Rattus norvegicus Ubn1, Ubinuclein 1 [A0A8I6AM22]

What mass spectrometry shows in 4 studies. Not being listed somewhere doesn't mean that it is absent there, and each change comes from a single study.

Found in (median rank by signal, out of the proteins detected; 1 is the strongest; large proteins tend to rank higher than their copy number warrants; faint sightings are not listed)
* R28 cells	rank 2800 of 4200 (1 study)
* primitive heart tube	rank 4600 of 7100 (1 study)
* INS-1E cells	rank 7000 of 10000 (1 study)

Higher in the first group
* Tbx18 transduction vs GFP transduction — neonatal rat ventricular myocytes in culture — 1.3x (n=5)

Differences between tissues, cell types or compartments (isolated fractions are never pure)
* nucleus vs total lysate — Rattus norvegicus INS-1E cells — 3.3x higher (n=3)